CKMT2 Creatine kinase, Gallus gallus

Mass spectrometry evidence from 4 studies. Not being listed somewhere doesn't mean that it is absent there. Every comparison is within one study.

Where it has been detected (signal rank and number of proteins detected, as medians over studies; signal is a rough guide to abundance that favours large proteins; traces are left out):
- breast muscle	rank 44 of 840 (2 studies, 42 to 45)

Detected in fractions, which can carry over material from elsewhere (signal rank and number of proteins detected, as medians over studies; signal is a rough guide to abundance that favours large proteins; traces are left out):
- pectoralis major muscle, sarcoplasmic reticulum	rank 17 of 1700 (1 study)

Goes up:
- day 6 vs day 1 of chondrogenic culture [chondrogenic micromass cultures from chicken embryonic limb bud chondroprogenitor cells]: quantified only in Day 6 (n=3)